## Gallus gallus PTCD3 (Uncharacterized protein)

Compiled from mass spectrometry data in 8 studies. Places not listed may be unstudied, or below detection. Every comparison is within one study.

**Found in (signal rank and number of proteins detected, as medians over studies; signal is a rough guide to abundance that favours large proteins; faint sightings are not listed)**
• DT40 cells: #1000 of 5100 (2 studies, 780 to 1200)
• midbrain: #1400 of 5800 (1 study)
• chondrogenic micromass culture: #1500 of 5900 (1 study)
• bursa of Fabricius (Gallus gallus with Reticuloendotheliosis virus): #2600 of 5600 (1 study)
• brain: #3000 of 6300 (1 study)
• liver: #2700 of 5300 (1 study)

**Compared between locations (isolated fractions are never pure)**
• migrasomes (trypsin) vs cell body [Gallus gallus embryo cells]: 2.2x higher (n=2)